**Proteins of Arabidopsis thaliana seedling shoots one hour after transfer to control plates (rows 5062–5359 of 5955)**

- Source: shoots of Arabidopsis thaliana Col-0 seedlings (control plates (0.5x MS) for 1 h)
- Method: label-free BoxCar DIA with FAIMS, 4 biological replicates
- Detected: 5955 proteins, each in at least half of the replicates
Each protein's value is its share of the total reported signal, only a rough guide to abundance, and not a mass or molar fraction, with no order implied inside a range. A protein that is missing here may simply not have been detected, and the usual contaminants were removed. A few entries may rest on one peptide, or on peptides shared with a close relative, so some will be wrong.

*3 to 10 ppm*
id	description
AAE17	Probable acyl-activating enzyme 17, peroxisomal
ABC1K7	Protein ACTIVITY OF BC1 COMPLEX KINASE 7, chloroplastic
ABCB20	ABC transporter B family member 20
ACBP1	Acyl-CoA-binding domain-containing protein 1
ACBP3	Acyl-CoA-binding domain-containing protein 3
ACC2	Acetyl-CoA carboxylase 2
AGD12	ADP-ribosylation factor GTPase-activating protein AGD12
AGO2	Protein argonaute 2
AHK3	Histidine kinase 3
AHL14	AT-hook motif nuclear-localized protein 14
APUM2	Pumilio homolog 2
ARL2	ADP-ribosylation factor-like protein 2
ARP5	Actin-related protein 5
ARPC2A	Actin-related protein 2/3 complex subunit 2A
At1g06050	ENHANCED DISEASE RESISTANCE-like protein (DUF1336)
At1g06960/U2B''	U2 small nuclear ribonucleoprotein B'' 2
At1g07080	Thioredoxin superfamily protein
At1g08370	mRNA-decapping enzyme-like protein
At1g15870	Mitochondrial glycoprotein family protein
AT1G24160	triadin
AT1G24300	GYF domain-containing protein
At1g24430	HXXXD-type acyl-transferase family protein
At1g24610	Rubisco methyltransferase family protein
AT1G24800.1	F-box family protein
At1g27030	2-oxoadipate dioxygenase/decarboxylase
At1g27900	Probable pre-mRNA-splicing factor ATP-dependent RNA helicase DEAH4
At1g28610	GDSL esterase/lipase At1g28610
At1g30700	Berberine bridge enzyme-like 8
At1g30730	Berberine bridge enzyme-like 11
At1g33170	Probable methyltransferase PMT18
AT1G34540.1	cytochrome P450%2C family 94%2C subfamily D%2C polypeptide 1
AT1G35220	FAM91 carboxy-terminus protein
At1g50575	Putative lysine decarboxylase family protein
At1g51538	Aminotransferase-like%2C plant mobile domain family protein
At1g52740	Probable histone H2A variant 3
At1g53070	Lectin-like protein At1g53070
At1g53645	hydroxyproline-rich glycoprotein family protein
At1g54790	GDSL esterase/lipase At1g54790
AT1G61100	disease resistance protein (TIR class)
At1g62010	Mitochondrial transcription termination factor family protein
At1g62730	Terpenoid synthases superfamily protein
AT1G65540.1	LETM1-like protein
At1g68440	transmembrane protein
At1g70340	dicer-like protein (DUF936)
At1g71350	eukaryotic translation initiation factor SUI1 family protein
AT1G75640.1	Leucine-rich receptor-like protein kinase family protein
AT1G78040	Pollen Ole e 1 allergen and extensin family protein
At1g78800	UDP-Glycosyltransferase superfamily protein
AT1G79510	(thale cress) hypothetical protein
AT1G80210.1	Mov34/MPN/PAD-1 family protein
At2g02050	NADH dehydrogenase [ubiquinone] 1 beta subcomplex subunit 7
At2g02400	NAD(P)-binding Rossmann-fold superfamily protein
At2g15020	At2g15020
At2g23520	Pyridoxal phosphate (PLP)-dependent transferases superfamily protein
AT2G24420	DNA repair ATPase-like protein
At2g25200	At2g25200
At2g25520	Probable sugar phosphate/phosphate translocator At2g25520
AT2G31060	elongation factor family protein
At2g32000	DNA topoisomerase 3-beta
At2g33585	subtilisin-like protease
At2g35730	Heavy metal transport/detoxification superfamily protein
AT2G35820	ureidoglycolate hydrolase
At2g38790	Uncharacterized protein At2g38790
AT2G43780	cytochrome oxidase assembly protein
At2g44730	Alcohol dehydrogenase transcription factor Myb/SANT-like family protein
AT3G01850	Aldolase-type TIM barrel family protein
AT3G03010	Peptidyl-tRNA hydrolase II (PTH2) family protein
AT3G05090.1	Transducin/WD40 repeat-like superfamily protein
At3g06270	Probable protein phosphatase 2C 35
At3g07680	Transmembrane emp24 domain-containing protein p24beta2
At3g08910	DNAJ heat shock family protein
AT3G08960	ARM repeat superfamily protein
At3g15290	3-hydroxyacyl-CoA dehydrogenase family protein
At3g17520	Late embryogenesis abundant protein (LEA) family protein
At3g17800	UV-B-induced protein At3g17800, chloroplastic
At3g18270	cytochrome P450%2C family 77%2C subfamily A%2C polypeptide 5 pseudogene
At3g19810	Large ribosomal RNA subunit accumulation protein YCED homolog 1, chloroplastic
AT3G24420.1	alpha/beta-Hydrolases superfamily protein
At3g25700	Eukaryotic aspartyl protease family protein
At3g26560	Probable pre-mRNA-splicing factor ATP-dependent RNA helicase DEAH5
AT3G26700	Protein kinase superfamily protein
At3g27180	S-adenosyl-L-methionine-dependent methyltransferases superfamily protein
At3g29075	glycine-rich protein
At3g48200	transmembrane protein
At3g52120	SURP and G-patch domain-containing protein 1-like protein
AT3G54440	glycoside hydrolase family 2 protein
AT3G56820	RmlC-type cupin
At3g58600	Adaptin ear-binding coat-associated protein 1 NECAP-1
AT3G59650	mitochondrial ribosomal protein L51/S25/CI-B8 family protein
At3g61520/At5g28460	Pentatricopeptide repeat-containing protein At3g61520, mitochondrial
AT3G61990.1	S-adenosyl-L-methionine-dependent methyltransferases superfamily protein
At3g63000	NPL4-like protein 1
AT4G01290	chorismate synthase
At4g02290	Endoglucanase 17
At4g11860	FAM63A-like protein (DUF544)
AT4G12510	Bifunctional inhibitor/lipid-transfer protein/seed storage 2S albumin superfamily protein
AT4G13150	transmembrane protein
At4g14200	Pentatricopeptide repeat (PPR) superfamily protein
At4g16580	Probable protein phosphatase 2C 55
At4g17650	Polyketide cyclase / dehydrase and lipid transport protein
AT4G18905	Transducin/WD40 repeat-like superfamily protein
At4g22990	SPX domain-containing membrane protein At4g22990
At4g24160	1-acylglycerol-3-phosphate O-acyltransferase
At4g25300	2-oxoglutarate (2OG) and Fe(II)-dependent oxygenase superfamily protein
AT4G25610	C2H2-like zinc finger protein
At4g26910	Dihydrolipoyllysine-residue succinyltransferase component of 2-oxoglutarate dehydrogenase complex 2, mitochondrial
At4g32610	copper ion binding protein
At4g36440	G-protein coupled receptor
AT4G37370.1	cytochrome P450%2C family 81%2C subfamily D%2C polypeptide 8
At4g38150	Pentatricopeptide repeat-containing protein At4g38150
At4g39550	F-box/kelch-repeat protein At4g39550
AT4G39820	Tetratricopeptide repeat (TPR)-like superfamily protein
AT5G01260	Carbohydrate-binding-like fold
AT5G06110	DnaJ and myb-like DNA-binding domain-containing protein
At5g07860	HXXXD-type acyl-transferase family protein
At5g10810	Enhancer of rudimentary homolog
At5g11580	Regulator of chromosome condensation (RCC1) family protein
At5g13260	myosin
At5g14120	Major facilitator superfamily protein
At5g14600	S-adenosyl-L-methionine-dependent methyltransferases superfamily protein
At5g15760	Small ribosomal subunit protein cS23y
At5g15980	Small ribosomal subunit protein mS81 (rPPR8)
At5g17010	D-xylose-proton symporter-like 2
AT5G17070.1	serine/threonine-protein phosphatase 4 regulatory subunit-like protein
At5g18200	ADP-glucose phosphorylase
At5g18500	Probable receptor-like protein kinase At5g18500
At5g19130	GPI transamidase component family protein / Gaa1-like family protein
At5g19485	transferases/nucleotidyltransferase
AT5G23760.1	Copper transport protein family
AT5G24740	vacuolar protein sorting-associated protein%2C putative (DUF1162)
At5g35200	Putative clathrin assembly protein At5g35200
AT5G38020	S-adenosyl-L-methionine-dependent methyltransferases superfamily protein
At5g38360	alpha/beta-Hydrolases superfamily protein
AT5G38600.1	Proline-rich spliceosome-associated (PSP) family protein / zinc knuckle (CCHC-type) family protein
At5g38930	Germin-like protein subfamily 1 member 10
AT5G41960.1	zinc finger matrin-type protein
At5g45670	GDSL esterase/lipase At5g45670
At5g49530	SIN-like family protein
At5g52780	Uncharacterized protein PAM68-like
AT5G55770.1	Cysteine/Histidine-rich C1 domain family protein
At5g58030	Transport protein particle (TRAPP) component
At5g58800	Probable NAD(P)H dehydrogenase (quinone) FQR1-like 3
At5g63260	Zinc finger CCCH domain-containing protein 67
AT5G65860	ankyrin repeat family protein
ATI1	ATG8-interacting protein 1
BGLU14/BGLU15/BGLU12/…	Beta-glucosidase 14
BGLU25	Probable inactive beta-glucosidase 25
BON1	Protein BONZAI 1
CDS1	Phosphatidate cytidylyltransferase 1
CHER1	Choline transporter protein 1
CHR12	Probable ATP-dependent DNA helicase CHR12
CM1	Chorismate mutase 1, chloroplastic
COIL	Coilin
CPK5	Calcium-dependent protein kinase 5
CPN60B4	Chaperonin 60 subunit beta 4, chloroplastic
CSLB3	Cellulose synthase-like protein B3
CXE13	Probable carboxylesterase 13
CXE18	Probable carboxylesterase 18
CYP71B19	Cytochrome P450 71B19
CYP71B23	Cytochrome P450 71B23
CYP76C1	Cytochrome P450 76C1
CYP89A9	Cytochrome P450 89A9
CYS3	Cysteine proteinase inhibitor 3
DGK5	Diacylglycerol kinase 5
DPMS1	Dolichol-phosphate mannosyltransferase subunit 1
DRT111	DNA-damage-repair/toleration protein 111
DSE1	Protein DECREASED SIZE EXCLUSION LIMIT 1
EIF4B1	Eukaryotic translation initiation factor 4B1
EIF6-2	Eukaryotic translation initiation factor 6-2
ELF5	Protein EARLY FLOWERING 5
EMB506	Ankyrin repeat domain-containing protein EMB506, chloroplastic
ETR1	Ethylene receptor 1
EXPB1	Expansin-B1
FAMT	Farnesoic acid carboxyl-O-methyltransferase
FKBP53	Peptidyl-prolyl cis-trans isomerase FKBP53
FOLD1	Bifunctional protein FolD 1, mitochondrial
FPA	Flowering time control protein FPA
FREE1	Protein FREE1
FTSH4	ATP-dependent zinc metalloprotease FTSH 4, mitochondrial
GATC	Glutamyl-tRNA(Gln) amidotransferase subunit C, chloroplastic/mitochondrial
GB210	Nuclear pore complex protein GP210
GCL2	LanC-like protein GCL2
GCS1	Mannosyl-oligosaccharide glucosidase GCS1
GOS12	Golgi SNAP receptor complex member 1-2
GPX7	Putative glutathione peroxidase 7, chloroplastic
GRP3S	Glycine-rich protein 3 short isoform
GSTU26	Glutathione S-transferase U26
GULLO5	L-gulonolactone oxidase 5
HMGB10	High mobility group B protein 10
HNL	Alpha-hydroxynitrile lyase
IF3-1	Translation initiation factor IF3-1, mitochondrial
INVB	Probable alkaline/neutral invertase B
IP5P2	Type I inositol polyphosphate 5-phosphatase 2
IQD5	Protein IQ-DOMAIN 5
IRE1B	Serine/threonine-protein kinase/endoribonuclease IRE1b
JAL10	Jacalin-related lectin 10
JAL5	Jacalin-related lectin 5
JOX2	Jasmonate-induced oxygenase 2
KCS16	3-ketoacyl-CoA synthase 16
KPL	Protein KOKOPELLI
LOX4	Lipoxygenase 4, chloroplastic
LSH6	Protein LIGHT-DEPENDENT SHORT HYPOCOTYLS 6
M3KE1	MAP3K epsilon protein kinase 1
MBD2	Methyl-CpG-binding domain-containing protein 2
MCM6	DNA replication licensing factor MCM6
MDN1	Midasin
MEE40	Pentatricopeptide repeat-containing protein At3g53700, chloroplastic
MON1	Vacuolar fusion protein MON1 homolog
MPK16	Mitogen-activated protein kinase 16
MPK18	Mitogen-activated protein kinase 18
MSBP2	Membrane steroid-binding protein 2
MSL2	Mechanosensitive ion channel protein 2, chloroplastic
MTACP2	Acyl carrier protein 2, mitochondrial
NBR1	Protein NBR1 homolog
NCBP	Eukaryotic translation initiation factor NCBP
NDT2	Nicotinamide adenine dinucleotide transporter 2, mitochondrial
NET1A	Protein NETWORKED 1A
NRG2	Nitrate regulatory gene2 protein
NRPB1	DNA-directed RNA polymerase II subunit RPB1
NRPB5A	DNA-directed RNA polymerases II and IV subunit 5A
NUDT2	Nudix hydrolase 2
NUP1	Nuclear pore complex protein NUP1
NUP160	Nuclear pore complex protein NUP160
OBAP2A	Oil body-associated protein 2A
OCP3	Protein OVEREXPRESSOR OF CATIONIC PEROXIDASE 3
OFUT15	O-fucosyltransferase 15
OMA1	Mitochondrial metalloendopeptidase OMA1
ORRM2	Organelle RRM domain-containing protein 2, mitochondrial
PAC	Protein PALE CRESS, chloroplastic
PBL18	Probable serine/threonine-protein kinase PBL18
PBL27	Serine/threonine-protein kinase PBL27
PBS1	Serine/threonine-protein kinase PBS1
PCMP-H38	Pentatricopeptide repeat-containing protein At5g48910
PDX2	Probable pyridoxal 5'-phosphate synthase subunit PDX2
PEL1	Protein PELOTA 1
PER39	Peroxidase 39
PEX1	Peroxisomal ATPase PEX1
PHOX3	Protein PHOX3
PHYL1.1	Phytolongin Phyl1.1
PIN7	Auxin efflux carrier component 7
PIRL3	Plant intracellular Ras-group-related LRR protein 3
PKP3	Plastidial pyruvate kinase 3, chloroplastic
PLP3A	Thioredoxin domain-containing protein PLP3A
PME61	Probable pectinesterase/pectinesterase inhibitor 61
PME68	Probable pectinesterase 68
POB1	BTB/POZ domain-containing protein POB1
PPR4	Pentatricopeptide repeat-containing protein At5g04810, chloroplastic
PRA1F3	PRA1 family protein F3
PRMT14	Probable histone-arginine methyltransferase 1.4
psbN	Protein PsbN
PUB43	U-box domain-containing protein 43
PXN	Peroxisomal nicotinamide adenine dinucleotide carrier
RABG3C	Ras-related protein RABG3c
RBL15	Rhomboid-like protein 15
RBL9	RHOMBOID-like protein 9, chloroplastic
REM6	B3 domain-containing protein REM6
RFC3	Protein REGULATOR OF FATTY ACID COMPOSITION 3, chloroplastic
RH53	DEAD-box ATP-dependent RNA helicase 53, mitochondrial
RH57	DEAD-box ATP-dependent RNA helicase 57
RLF	Cytochrome b5 domain-containing protein RLF
RLP27	Receptor like protein 27
ROSY1	MD-2-related lipid-recognition protein ROSY1
RPI2	Probable ribose-5-phosphate isomerase 2
RPL35D	Large ribosomal subunit protein uL29w
RPP13	Disease resistance protein RPP13
RPP8L3	Disease resistance RPP8-like protein 3
RPS13B	Small ribosomal subunit protein uS15y
RPS26A	Small ribosomal subunit protein eS26y
RUS1	Protein root UVB sensitive 1, chloroplastic
SAT5	Serine acetyltransferase 5
SAUR50	Auxin-responsive protein SAUR50
SBT1.5	Subtilisin-like protease SBT1.5
SECE1	Preprotein translocase subunit SECE1
SEU	Transcriptional corepressor SEUSS
SGR6	Protein SHOOT GRAVITROPISM 6
SIRB	Sirohydrochlorin ferrochelatase, chloroplastic
SMC1	Structural maintenance of chromosomes protein 1
SMT3	24-methylenesterol C-methyltransferase 3
SYP21	Syntaxin-21
TATA	Sec-independent protein translocase protein TATA, chloroplastic
TBL5	Protein trichome birefringence-like 5
TCP14	Transcription factor TCP14
TGG4	Myrosinase 4
TOM2AH1	Tetraspanin-20
TOM9-2	Mitochondrial import receptor subunit TOM9-2
UBP24	Ubiquitin carboxyl-terminal hydrolase 24
UBP8	Ubiquitin carboxyl-terminal hydrolase 8
UGT86A1	UDP-glycosyltransferase 86A1
URE	Urease
WAT1	Protein WALLS ARE THIN 1
WDL4	Protein WVD2-like 4
XDH2	Xanthine dehydrogenase 2
XI-2	Myosin-6
XRN3	5'-3' exoribonuclease 3
XTH15	Xyloglucan endotransglucosylase/hydrolase protein 15
XTH31	Xyloglucan endotransglucosylase/hydrolase protein 31
ZIP11	Zinc transporter 11
ZW10	Centromere/kinetochore protein zw10 homolog